yjcD (Putative ATP-dependent DNA helicase YjcD) in Bacillus subtilis

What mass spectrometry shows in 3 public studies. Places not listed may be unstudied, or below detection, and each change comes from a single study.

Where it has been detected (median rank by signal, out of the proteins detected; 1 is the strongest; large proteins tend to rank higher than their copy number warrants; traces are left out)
- cultured cells | rank 1400 of 2200 (1 study)

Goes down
- Bacillus subtilis PY79 wild-type cells; 3% ethanol (60 min) vs untreated: quantified only in WT untreated (n=3)
- Bacillus subtilis PY79 cells with clean deletion of rsbRA-rsbS and all other stressosome components; 3% ethanol (60 min) vs untreated, in stressosome deletion strain: quantified only in Deletion untreated (n=3)
- Bacillus subtilis cultures grown in LB medium at 37 °C; 30 min at 54 °C vs before heat shock, wild type: 3.2-fold (n=3)
- Bacillus subtilis cultures grown in LB medium at 37 °C; 60 min at 54 °C vs before heat shock, wild type: 10-fold (n=3)
- Bacillus subtilis cultures grown in LB medium at 37 °C; 30 min at 54 °C vs before heat shock, ymcA deletion: 4.2-fold (n=3)
- Bacillus subtilis cultures grown in LB medium at 37 °C; 60 min at 54 °C vs before heat shock, ymcA deletion: 4.1-fold (n=3)
- pellicle biofilm of Bacillus subtilis NCIB 3610; 20 h vs 8 h of biofilm growth: 1.9-fold (n=3)
- pellicle biofilm of Bacillus subtilis NCIB 3610; 32 h vs 8 h of biofilm growth: 3.1-fold (n=3)